## Drosophila melanogaster CG42325, Uncharacterized protein, isoform A

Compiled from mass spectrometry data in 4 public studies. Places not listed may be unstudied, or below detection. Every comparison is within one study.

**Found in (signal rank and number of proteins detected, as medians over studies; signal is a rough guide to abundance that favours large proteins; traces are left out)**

larva [#1500 of 5100 (2 studies, 1300 to 1600)]
head [#1500 of 3800 (1 study)]
prepupa [#3400 of 6900 (1 study)]

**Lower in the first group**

P. entomophila infection (16 h) vs uninfected — dissected guts of adult female Drosophila melanogaster — 3.1-fold (n=5)